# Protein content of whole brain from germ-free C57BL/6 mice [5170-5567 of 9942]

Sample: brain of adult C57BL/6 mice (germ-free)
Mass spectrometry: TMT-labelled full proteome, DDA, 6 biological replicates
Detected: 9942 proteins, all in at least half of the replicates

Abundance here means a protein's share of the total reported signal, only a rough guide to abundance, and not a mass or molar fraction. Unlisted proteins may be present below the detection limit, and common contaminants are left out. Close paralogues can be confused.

gene	protein	abundance (ppm)
Ybx3	Y-box-binding protein 3	16
Nek4	Serine/threonine-protein kinase Nek4	16
Prkrip1	PRKR-interacting protein 1	16
Rhpn2	Rhophilin-2	16
Ppie	Peptidyl-prolyl cis-trans isomerase E	16
Gan	Gigaxonin	16
Cacng3	Voltage-dependent calcium channel gamma-3 subunit	16
Arhgap10	Rho GTPase-activating protein 10	16
P2rx7	P2X purinoceptor 7	16
Hook2	Protein Hook homolog 2	16
Cdk19	Cyclin-dependent kinase 19	16
Rela	Transcription factor p65	16
Carns1	Carnosine synthase 1	16
Ppp1r8	Nuclear inhibitor of protein phosphatase 1	16
Lemd2	LEM domain-containing protein 2	16
Rab30	Ras-related protein Rab-30	16
Kirrel3	Kin of IRRE-like protein 3	16
Rac3	Ras-related C3 botulinum toxin substrate 3	16
Chrm4	Muscarinic acetylcholine receptor M4	16
Arb2a	Cotranscriptional regulator ARB2A	16
Tomm5	Mitochondrial import receptor subunit TOM5 homolog	16
Abca3	Phospholipid-transporting ATPase ABCA3	16
Wapl	Wings apart-like protein homolog	16
Crlf3	Cytokine receptor-like factor 3	16
Nipal3	NIPA-like protein 3	16
Efnb2	Ephrin-B2	16
Exd2	Exonuclease 3'-5' domain-containing protein 2	16
Nrn1	Neuritin	16
Tmem141	Transmembrane protein 141	16
Pld1	Phospholipase D1	16
Chd8	Chromodomain-helicase-DNA-binding protein 8	16
Ankh	Mineralization regulator ANKH	16
Cyp2j9	Cytochrome P450 CYP2J9	16
Rnf126	E3 ubiquitin-protein ligase RNF126	16
Kdm2a	Lysine-specific demethylase 2A	16
Dhx8	ATP-dependent RNA helicase DHX8	16
Slc6a6	Sodium- and chloride-dependent taurine transporter	16
Cdk13	Cyclin-dependent kinase 13	16
Heatr1	HEAT repeat-containing protein 1	15
Arhgef10l	Rho guanine nucleotide exchange factor 10-like protein	15
Pts	6-pyruvoyl tetrahydrobiopterin synthase	15
Nudcd2	NudC domain-containing protein 2	15
Atxn7l3b	Ataxin-7-like protein 3B	15
Lsm4	U6 snRNA-associated Sm-like protein LSm4	15
Papola	Poly(A) polymerase alpha	15
Trmt1	tRNA (guanine(26)-N(2))-dimethyltransferase	15
Mkln1	Muskelin	15
Ripor2	Rho family-interacting cell polarization regulator 2	15
Ptpdc1	Protein tyrosine phosphatase domain-containing protein 1	15
Lonp2	Lon protease homolog 2, peroxisomal	15
Map2k5	Dual specificity mitogen-activated protein kinase kinase 5	15
Atrnl1	Attractin-like protein 1	15
Znf330	Zinc finger protein 330	15
Ifit3	Interferon-induced protein with tetratricopeptide repeats 3	15
Rrp9	U3 small nucleolar RNA-interacting protein 2	15
Commd7	COMM domain-containing protein 7	15
Abhd3	Phospholipase ABHD3	15
Osbpl3	Oxysterol-binding protein-related protein 3	15
Polr2c	DNA-directed RNA polymerase II subunit RPB3	15
Psmd10	26S proteasome non-ATPase regulatory subunit 10	15
Wtap	Pre-mRNA-splicing regulator WTAP	15
Rsl1d1	Ribosomal L1 domain-containing protein 1	15
Ppp4c	Serine/threonine-protein phosphatase 4 catalytic subunit	15
Smarcd2	SWI/SNF-related matrix-associated actin-dependent regulator of chromatin subfamily D member 2	15
Scrn2	Secernin-2	15
Map3k12	Mitogen-activated protein kinase kinase kinase 12	15
Clmp	CXADR-like membrane protein	15
Minpp1	Multiple inositol polyphosphate phosphatase 1	15
Parvb	Beta-parvin	15
Ccm2	Cerebral cavernous malformations protein 2 homolog	15
Grik5	Glutamate receptor ionotropic, kainate 5	15
Nup43	Nucleoporin Nup43	15
Cyb5a	Cytochrome b5	15
Fen1	Flap endonuclease 1	15
Aamp	Angio-associated migratory protein	15
H2bc12	Histone H2B type 1-K	15
Wac	WW domain-containing adapter protein with coiled-coil	15
Hmgcs2	Hydroxymethylglutaryl-CoA synthase, mitochondrial	15
Itga3	Integrin alpha-3	15
Rab4a	Ras-related protein Rab-4A	15
Emilin2	EMILIN-2	15
Nalcn	Sodium leak channel NALCN	15
Ap1s1	AP-1 complex subunit sigma-1A	15
Wbp4	WW domain-binding protein 4	15
Rnf157	E3 ubiquitin ligase Rnf157	15
Sgsm3	Small G protein signaling modulator 3	15
Prmt3	Protein arginine N-methyltransferase 3	15
Rpap1	RNA polymerase II-associated protein 1	15
Itih1	Inter-alpha-trypsin inhibitor heavy chain H1	15
Mapk9	Mitogen-activated protein kinase 9	15
Pla2g15	Lysosomal phospholipase A and acyltransferase	15
Ahsa2	Activator of 90 kDa heat shock protein ATPase homolog 2	15
Znrd2	Protein ZNRD2	15
Ddx20	Probable ATP-dependent RNA helicase DDX20	15
Matk	Megakaryocyte-associated tyrosine-protein kinase	15
Rab3il1	Guanine nucleotide exchange factor for Rab-3A	15
Ndufaf8	NADH dehydrogenase [ubiquinone] 1 alpha subcomplex assembly factor 8	15
Get1	Guided entry of tail-anchored proteins factor 1	15
Rgs12	Regulator of G-protein signaling 12	15
Gtf3c2	General transcription factor 3C polypeptide 2	15
Sulf1	Extracellular sulfatase Sulf-1	15
Slc25a19	Mitochondrial thiamine pyrophosphate carrier	15
Faxc	Failed axon connections homolog	15
Xpr1	Solute carrier family 53 member 1	15
Gnai3	Guanine nucleotide-binding protein G(i) subunit alpha-3	15
Slc25a15	Mitochondrial ornithine transporter 1	15
Bcl7a	B-cell CLL/lymphoma 7 protein family member A	15
H1-3	Histone H1.3	15
Gtf3c3	General transcription factor IIIC, polypeptide 3	15
Fbxo22	F-box only protein 22	15
Mtmr6	Phosphatidylinositol-3,5-bisphosphate 3-phosphatase MTMR6	15
Arxes1	Adipocyte-related X-chromosome expressed sequence 1	15
Klhl3	Kelch-like protein 3	15
Cd82	CD82 antigen	15
Txnrd3	Thioredoxin reductase 3	15
Gulp1	PTB domain-containing engulfment adapter protein 1	15
Arnt2	Aryl hydrocarbon receptor nuclear translocator 2	15
Ankrd46	Ankyrin repeat domain-containing protein 46	15
Sumo3	Small ubiquitin-related modifier 3	15
Stx18	Syntaxin-18	15
Ints4	Integrator complex subunit 4	15
Rif1	Telomere-associated protein RIF1	15
Acox3	Peroxisomal acyl-coenzyme A oxidase 3	15
Usp30	Ubiquitin carboxyl-terminal hydrolase 30	15
Hapln3	Hyaluronan and proteoglycan link protein 3	15
Lynx1	Ly-6/neurotoxin-like protein 1	15
Thoc1	THO complex subunit 1	15
Sec24d	Sec24-related gene family, member D (S. cerevisiae)	15
Gstm6	Glutathione S-transferase Mu 6	15
Usp13	Ubiquitin carboxyl-terminal hydrolase 13	15
Pigk	GPI-anchor transamidase	15
Toe1	Target of EGR1 protein 1	15
Med16	Mediator of RNA polymerase II transcription subunit 16	15
Borcs6	BLOC-1-related complex subunit 6	15
Lsm8	U6 snRNA-associated Sm-like protein LSm8	15
Rbm33	RNA-binding protein 33	15
Cdh5	Cadherin-5	15
Commd8	COMM domain-containing protein 8	15
Ube2h	Ubiquitin-conjugating enzyme E2 H	15
Nanp	N-acylneuraminate-9-phosphatase	15
Tmem177	Transmembrane protein 177	15
Bace1	Beta-secretase 1	15
Slc5a3	Sodium/myo-inositol cotransporter	15
Cdh18	Cadherin 18	15
Ttyh2	Protein tweety homolog 2	15
Gtf2e2	General transcription factor IIE subunit 2	15
Rnf34	E3 ubiquitin-protein ligase RNF34	15
Actl6a	Actin-like protein 6A	15
Rabl3	Rab-like protein 3	15
Mkrn2	E3 ubiquitin-protein ligase makorin-2	15
Tfe3	Transcription factor E3	15
Mlip	Muscular LMNA-interacting protein	15
Ntng2	Netrin-G2	15
Itih4	Inter alpha-trypsin inhibitor, heavy chain 4	15
Dazap1	DAZ-associated protein 1	15
Phf20l1	PHD finger protein 20-like protein 1	15
Mdga1	MAM domain-containing glycosylphosphatidylinositol anchor protein 1	15
Nrip3	Nuclear receptor-interacting protein 3	15
Pgam2	Phosphoglycerate mutase 2	15
Casc3	Protein CASC3	15
Keap1	Kelch-like ECH-associated protein 1	15
Osbpl11	Oxysterol-binding protein-related protein 11	15
Fbxo45	F-box/SPRY domain-containing protein 1	15
Jph4	Junctophilin-4	15
Ccser2	Serine-rich coiled-coil domain-containing protein 2	15
Supt4h1a	Transcription elongation factor SPT4-A	15
Nsg1	Neuronal vesicle trafficking-associated protein 1	15
Phkg2	Phosphorylase b kinase gamma catalytic chain, liver/testis isoform	15
Commd10	COMM domain-containing protein 10	15
Arl2	ADP-ribosylation factor-like protein 2	14
Prpf38b	Pre-mRNA-splicing factor 38B	14
Zmiz1	Zinc finger MIZ domain-containing protein 1	14
Rae1	mRNA export factor	14
Timm10b	Mitochondrial import inner membrane translocase subunit Tim10 B	14
Lig3	DNA ligase 3	14
Pdlim4	PDZ and LIM domain protein 4	14
Srek1	Splicing regulatory glutamine/lysine-rich protein 1	14
Naa20	N-alpha-acetyltransferase 20	14
Mepce	7SK snRNA methylphosphate capping enzyme	14
Plpp6	Polyisoprenoid diphosphate/phosphate phosphohydrolase PLPP6	14
Arhgap17	Rho GTPase-activating protein 17	14
Itpkb	Kinase	14
Srebf2	Sterol regulatory element-binding protein 2	14
Isca2	Iron-sulfur cluster assembly 2 homolog, mitochondrial	14
Lrtm2	Leucine-rich repeat and transmembrane domain-containing protein 2	14
Exosc8	Exosome complex component RRP43	14
Zbtb8os	Protein archease	14
Entpd5	Ectonucleoside triphosphate diphosphohydrolase 5	14
Nsd1	Histone-lysine N-methyltransferase, H3 lysine-36 specific	14
Pdgfrb	Platelet-derived growth factor receptor beta	14
Uros	Uroporphyrinogen-III synthase	14
Akap11	A kinase (PRKA) anchor protein 11	14
Srp9	Signal recognition particle 9 kDa protein	14
Bok	Bcl-2-related ovarian killer protein	14
Gmeb1	Glucocorticoid modulatory element-binding protein 1	14
Coq7	NADPH-dependent 3-demethoxyubiquinone 3-hydroxylase, mitochondrial	14
Terf2	Telomeric repeat-binding factor 2	14
Nr2f1	COUP transcription factor 1	14
Dhps	Deoxyhypusine synthase	14
Mrpl49	Large ribosomal subunit protein mL49	14
Sugct	Succinyl-CoA:glutarate CoA-transferase	14
Il16	Pro-interleukin-16	14
Scrg1	Scrapie-responsive protein 1	14
Sowahb	Ankyrin repeat domain-containing protein SOWAHB	14
Slc24a3	Sodium/potassium/calcium exchanger 3	14
Mtatp8	ATP synthase F(0) complex subunit 8	14
Pptc7	Protein phosphatase PTC7 homolog	14
Clic1	Chloride intracellular channel protein 1	14
Tssc4	U5 small nuclear ribonucleoprotein TSSC4	14
Phkg1	Phosphorylase b kinase gamma catalytic chain, skeletal muscle/heart isoform	14
Nrsn1	Neurensin-1	14
Pnkp	Bifunctional polynucleotide phosphatase/kinase	14
Ace2	Angiotensin-converting enzyme 2	14
Ppp1r17	Protein phosphatase 1 regulatory subunit 17	14
Top3b	DNA topoisomerase 3-beta-1	14
Arl6	ADP-ribosylation factor-like protein 6	14
Zfp37	Zinc finger protein 37	14
Cryzl2	Quinone oxidoreductase-like protein 2	14
Usp6nl	USP6 N-terminal-like protein	14
Aqr	RNA helicase aquarius	14
Slitrk1	SLIT and NTRK-like protein 1	14
Raf1	RAF proto-oncogene serine/threonine-protein kinase	14
Ptprr	Receptor-type tyrosine-protein phosphatase R	14
Galnt17	Polypeptide N-acetylgalactosaminyltransferase 17	14
Nrbp1	Nuclear receptor-binding protein	14
Man2b1	Lysosomal alpha-mannosidase	14
Bad	Bcl2-associated agonist of cell death	14
Tbc1d1	TBC1 domain family member 1	14
Gadd45gip1	Large ribosomal subunit protein mL64	14
Tulp3	Tubby-related protein 3	14
Dcun1d4	DCN1-like protein 4	14
Lrrc8d	Volume-regulated anion channel subunit LRRC8D	14
Cox7a2l	Cytochrome c oxidase subunit 7A2-like, mitochondrial	14
Lmf1	Lipase maturation factor 1	14
Fez1	Fasciculation and elongation protein zeta-1	14
Traf7	E3 ubiquitin-protein ligase TRAF7	14
Neurl4	Neuralized-like protein 4	14
P2ry12	P2Y purinoceptor 12	14
Cdk5r2	Cyclin-dependent kinase 5 activator 2	14
Gpr107	Protein GPR107	14
Nacc2	Nucleus accumbens-associated protein 2	14
Ints7	Integrator complex subunit 7	14
Ano3	Anoctamin-3	14
S100a16	Protein S100-A16	14
Med17	Mediator of RNA polymerase II transcription subunit 17	14
Man2a2	Alpha-mannosidase 2x	14
Unc5c	Netrin receptor UNC5C	14
Ppil2	RING-type E3 ubiquitin-protein ligase PPIL2	14
Ccnt1	Cyclin-T1	14
Capza1	F-actin-capping protein subunit alpha-1	14
Q9CWU4	UPF0690 protein C1orf52 homolog	14
Scap	Sterol regulatory element-binding protein cleavage-activating protein	14
Plekhm2	Pleckstrin homology domain-containing family M member 2	14
Ppp2r2c	Serine/threonine-protein phosphatase 2A 55 kDa regulatory subunit B gamma isoform	14
Kat8	Histone acetyltransferase KAT8	14
Amacr	Alpha-methylacyl-CoA racemase	14
Bccip	BRCA2 and CDKN1A-interacting protein	14
Fam13c	Protein FAM13C	14
Sez6l	Seizure 6-like protein	14
Bid	BH3-interacting domain death agonist	14
Tbc1d9	TBC1 domain family member 9	14
Glmn	Glomulin	14
Sanbr	SANT and BTB domain regulator of class switch recombination	14
Polb	DNA polymerase beta	14
Fastkd2	FAST kinase domain-containing protein 2, mitochondrial	14
Pym1	Partner of Y14 and mago	14
Yy1	Transcriptional repressor protein YY1	14
Snx14	Sorting nexin-14	14
Rassf2	Ras association domain-containing protein 2	14
Plxdc2	Plexin domain-containing protein 2	14
Pfdn4	Prefoldin subunit 4	14
Ctr9	RNA polymerase-associated protein CTR9 homolog	14
Slc6a3	Sodium-dependent dopamine transporter	14
Clcn2	Chloride channel protein 2	14
Mtcl2	Microtubule cross-linking factor 2	14
Septin10	Septin-10	14
Usp20	Ubiquitin carboxyl-terminal hydrolase 20	14
Cd99l2	CD99 antigen-like protein 2	14
Fcho1	F-BAR domain only protein 1	14
Stom	Stomatin	14
Xkr7	XK-related protein 7	14
Stk3	Serine/threonine-protein kinase 3	14
Flrt2	Leucine-rich repeat transmembrane protein FLRT2	14
Mcmbp	Mini-chromosome maintenance complex-binding protein	14
Iap	IgE-binding protein	14
Setd2	Histone-lysine N-methyltransferase SETD2	14
Fabp7	Fatty acid-binding protein, brain	14
Smg9	Nonsense-mediated mRNA decay factor SMG9	14
Ankrd50	Ankyrin repeat domain 50	14
Kbtbd3	Kelch repeat and BTB domain-containing protein 3	14
Phax	Phosphorylated adapter RNA export protein	14
Tsc22d4	TSC22 domain family protein 4	14
Tmem9	Proton-transporting V-type ATPase complex assembly regulator TMEM9	14
Chadl	Chondroadherin-like protein	14
Timm29	Mitochondrial import inner membrane translocase subunit Tim29	14
Uhrf2	E3 ubiquitin-protein ligase UHRF2	14
Ica1l	Islet cell autoantigen 1-like protein	14
Gabra6	Gamma-aminobutyric acid receptor subunit alpha-6	14
Itfg1	T-cell immunomodulatory protein	14
Gjb6	Gap junction beta-6 protein	14
Prkdc	DNA-dependent protein kinase catalytic subunit	14
Lipt2	Octanoyl-[acyl-carrier-protein]:protein N-octanoyltransferase LIPT2, mitochondrial	14
Sdc2	Syndecan-2	14
Galt	Galactose-1-phosphate uridylyltransferase	14
Arhgef26	Rho guanine nucleotide exchange factor (GEF) 26	14
Prr3	Proline-rich protein 3	14
Commd1	COMM domain-containing protein 1	14
Rnf114	E3 ubiquitin-protein ligase RNF114	14
Zfyve16	Zinc finger FYVE domain-containing protein 16	14
Kcna6	Potassium voltage-gated channel subfamily A member 6	14
Nsd2	Histone-lysine N-methyltransferase NSD2	14
Lpar1	Lysophosphatidic acid receptor 1	14
Ptprk	Receptor-type tyrosine-protein phosphatase kappa	14
Tapt1	Transmembrane anterior posterior transformation protein 1	14
Phlpp2	PH domain leucine-rich repeat-containing protein phosphatase 2	14
Smg7	Nonsense-mediated mRNA decay factor SMG7	14
Gnb3	Guanine nucleotide-binding protein G(I)/G(S)/G(T) subunit beta-3	14
Tnfaip8	Tumor necrosis factor alpha-induced protein 8	14
Dcaf5	DDB1- and CUL4-associated factor 5	13
Inpp5k	Inositol polyphosphate 5-phosphatase K	13
Ilvbl	2-hydroxyacyl-CoA lyase 2	13
Lrig1	Leucine-rich repeats and immunoglobulin-like domains protein 1	13
Xab2	Pre-mRNA-splicing factor SYF1	13
Kctd3	BTB/POZ domain-containing protein KCTD3	13
Ipo13	Importin-13	13
Ubtd2	Ubiquitin domain-containing protein 2	13
Ttc9b	Tetratricopeptide repeat protein 9B	13
Mrps18b	Small ribosomal subunit protein mS40	13
Timm8a1	Mitochondrial import inner membrane translocase subunit Tim8 A	13
Kbtbd4	Kelch repeat and BTB domain-containing protein 4	13
Mtpap	Poly(A) RNA polymerase, mitochondrial	13
Las1l	Ribosomal biogenesis protein LAS1L	13
Tbc1d23	TBC1 domain family member 23	13
Hypk	Huntingtin-interacting protein K	13
Zdhhc17	Palmitoyltransferase ZDHHC17	13
Fbxo21	F-box only protein 21	13
R3hcc1	R3H and coiled-coil domain-containing protein 1	13
Cdh8	Cadherin-8	13
Fam217b	Family with sequence similarity 217, member B	13
Tulp4	Tubby-related protein 4	13
Pak4	Serine/threonine-protein kinase PAK 4	13
Ankrd44	Serine/threonine-protein phosphatase 6 regulatory ankyrin repeat subunit B	13
Mrpl33	Large ribosomal subunit protein bL33m	13
Dnajc12	DnaJ homolog subfamily C member 12	13
Ppm1k	Protein phosphatase Mn(2+)-dependent 1K	13
Aldob	Fructose-bisphosphate aldolase B	13
Mtif3	Translation initiation factor IF-3, mitochondrial	13
Rsrc2	Arginine/serine-rich coiled-coil protein 2	13
Plppr1	Phospholipid phosphatase-related protein type 1	13
Mfge8	Lactadherin	13
Ulk1	Serine/threonine-protein kinase ULK1	13
Mapk14	Mitogen-activated protein kinase 14	13
Mrpl15	Large ribosomal subunit protein uL15m	13
Znf385a	Zinc finger protein 385A	13
Samd4b	Protein Smaug homolog 2	13
Elp6	Elongator complex protein 6	13
Cers2	Ceramide synthase 2	13
Znf24	Zinc finger protein 24	13
Brd9	Bromodomain-containing protein 9	13
Hltf	Helicase-like transcription factor	13
Adpgk	ADP-dependent glucokinase	13
Snx17	Sorting nexin-17	13
Nmd3	60S ribosomal export protein NMD3	13
Rgma	Repulsive guidance molecule A	13
Arhgef40	Rho guanine nucleotide exchange factor 40	13
Arc	Activity-regulated cytoskeleton-associated protein	13
Trafd1	TRAF-type zinc finger domain-containing protein 1	13
Msh6	DNA mismatch repair protein Msh6	13
Dpm1	Dolichol-phosphate mannosyltransferase subunit 1	13
Vtn	Vitronectin	13
Cavin3	Caveolae-associated protein 3	13
Map3k13	Mitogen-activated protein kinase kinase kinase 13	13
Wdr18	WD repeat-containing protein 18	13
Myd88	Myeloid differentiation primary response protein MyD88	13
St8sia3	Alpha-N-acetylneuraminate alpha-2,8-sialyltransferase ST8SIA3	13
Rcan1	Calcipressin-1	13
Slit1	Slit homolog 1 protein	13
Rabepk	Rab9 effector protein with kelch motifs	13
Sin3b	Paired amphipathic helix protein Sin3b	13
Pex6	Peroxisomal ATPase PEX6	13
Prr12	Proline-rich protein 12	13
Pcf11	Pre-mRNA cleavage complex 2 protein Pcf11	13
Nudt19	Acyl-coenzyme A diphosphatase NUDT19	13
Shprh	E3 ubiquitin-protein ligase SHPRH	13
Sowahc	Ankyrin repeat domain-containing protein SOWAHC	13
Cfap410	Cilia- and flagella-associated protein 410	13
Sh3bp5	SH3 domain-binding protein 5	13
Fam210a	Protein FAM210A	13
Atg14	Beclin 1-associated autophagy-related key regulator	13
Kyat1	Kynurenine--oxoglutarate transaminase 1	13
Mta3	Metastasis-associated protein MTA3	13
Pin4	Peptidyl-prolyl cis-trans isomerase NIMA-interacting 4	13
Mrc1	Macrophage mannose receptor 1	13
Gsg1l	Germ cell-specific gene 1-like protein	13
Clgn	Calmegin	13
Col18a1	Collagen alpha-1(XVIII) chain	13
Limk2	LIM domain kinase 2	13
Prmt9	Protein arginine N-methyltransferase 9	13